Arabidopsis thaliana Acetyl-coenzyme A carboxylase carboxyl transferase subunit alpha, chloroplastic (CAC3)

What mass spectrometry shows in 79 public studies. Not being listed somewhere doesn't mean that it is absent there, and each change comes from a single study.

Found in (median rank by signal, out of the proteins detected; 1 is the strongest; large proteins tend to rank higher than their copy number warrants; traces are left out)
leaf epidermis (Arabidopsis thaliana with Fusarium graminearum): #270 of 3600 (1 study)
leaf epidermis: #290 of 3700 (1 study)
embryo: #260 of 1900 (1 study)
cell suspension culture: #500 of 4800 (1 study)
whole plant: #540 of 4600 (5 studies, 290 to 630)
leaf: #440 of 2100 (17 studies, middle half 290 to 610)
seedling: #640 of 3900 (20 studies, middle half 360 to 770)
shoot: #760 of 4400 (5 studies, 330 to 1700)
cultured cells: #900 of 5100 (2 studies, 510 to 1300)
dry seed: #690 of 2800 (1 study)
rosette: #720 of 2500 (5 studies, 330 to 880)
root: #1100 of 5700 (6 studies, 950 to 3000)
seed: #1400 of 7800 (1 study)
mature pollen: #960 of 3700 (1 study)
seedling (Arabidopsis thaliana with Actinacidiphila cocklensis): #1000 of 2400 (1 study)
seedling (Arabidopsis thaliana with Actinacidiphila bryophytorum): #1000 of 2400 (1 study)

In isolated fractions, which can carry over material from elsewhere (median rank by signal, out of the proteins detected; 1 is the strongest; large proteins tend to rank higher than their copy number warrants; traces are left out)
leaf, chloroplasts: #58 of 1400 (1 study)
chloroplasts: #120 of 3700 (1 study)
inflorescence, nuclei-enriched extract: #140 of 3200 (1 study)
leaf, soluble fraction: #160 of 2000 (2 studies, 75 to 250)
leaf, cell wall: #210 of 2300 (1 study)
leaf, membranes: #290 of 2600 (1 study)
thylakoid, stroma lamellae: #120 of 410 (1 study)
cultured cells, clathrin-coated vesicles: #360 of 3400 (1 study)
cotyledon, soluble fraction: #330 of 1800 (1 study)
leaf nuclei, nuclear extract: #320 of 1600 (1 study)
seed, polysomes: #690 of 5300 (1 study)
seed, monosomes: #800 of 6300 (1 study)
shoot, thylakoids: #580 of 2600 (1 study)
root, plasma membrane: #1300 of 4800 (1 study)

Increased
dry seeds of Arabidopsis thaliana; YFP-AFP2 overexpression vs Col-0 wild type: 2.2x (n=3)
dry seeds of Arabidopsis thaliana; YFP-AFP2 overexpression vs dwa1 dwa2 double mutant, both in dwa1 dwa2 background: 1.6x (n=3)
seeds of Arabidopsis thaliana Col-0; 48 h vs 26 h after imbibition: 4.7x (n=3)
seeds of Arabidopsis thaliana Col-0; 72 h vs 48 h after imbibition: 2.2x (n=3)
seedlings of Arabidopsis thaliana Col-0; clpc1 mutant vs wild type: 1.6x (n=3)

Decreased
rosette leaves of hydroponically grown Arabidopsis thaliana Col-0 plants; iron deficiency vs control: 1.5x (n=4)
seeds of Arabidopsis thaliana accession Cvi-0; imbibed (48 h) vs after-ripened seeds, monosomal fraction: 2x (n=3)
seedlings of Arabidopsis thaliana Col-0; 150 mM NaCl for 2 days vs untreated, in Col-0: 1.7x (n=3)
rof1 rof2 double mutant Arabidopsis thaliana seedlings vs wild-type Arabidopsis thaliana seedlings; rof1 rof2 double mutant vs wild type, both at 22 °C: 1.6x (n=3)
6-day-old Arabidopsis thaliana Col-0 seedlings; lincomycin vs untreated, in Col-0: 2.9x (n=3)
6-day-old Arabidopsis thaliana gun1-102 mutant seedlings; lincomycin vs untreated, in gun1-102 mutant: 3.7x (n=3)
whole Arabidopsis thaliana plants; var1-1 mutant vs wild type, under cold stress at 12 °C: 3x (n=3)
Arabidopsis thaliana Col-0 plants; carbon starvation vs control with carbon: 1.6x (n=4)
Arabidopsis thaliana plants; nitrogen starvation vs control with nitrogen, in atg5 knockout: 2x (n=4)
Arabidopsis thaliana plants; carbon starvation vs control with carbon, in atg8 nine-gene mutant: 1.6x (n=4)
Arabidopsis thaliana plants; nitrogen starvation vs control with nitrogen, in atg8 nine-gene mutant: 1.5x (n=4)

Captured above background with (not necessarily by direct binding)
anti-FLAG pull-downs from flowers of Arabidopsis thaliana; NRPD1-3xFLAG pull-down vs nrpd1-3 mutant without tag: 3.9x (n=3)
GFP-trap pull-downs from rosette leaves of Arabidopsis thaliana 6 h after Pf0-1 avrRps4 infiltration; YFP-PAD4 pull-down vs YFP alone: 2.4x (n=4)
anti-GFP pull-downs from three-week-old Arabidopsis thaliana plants; SWP73B-YFP pull-down vs YFP-only control: 3.6x (n=6)
anti-GFP pull-downs from three-week-old Arabidopsis thaliana plants; SWP73A-YFP pull-down vs YFP-only control: 4.6x (n=6)
streptavidin pull-downs of biotinylated proteins from Arabidopsis thaliana seedlings; Turbo-FMT pull-down vs Turbo-YFP pull-down: 4.7x (n=3)

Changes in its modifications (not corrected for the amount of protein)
S741 phosphorylation (Q9LD43): leaves of Arabidopsis thaliana plants grown on agar medium under short days, harvested at the end of the night; pck2 knockdown vs wild type: 4.2x lower (n=3)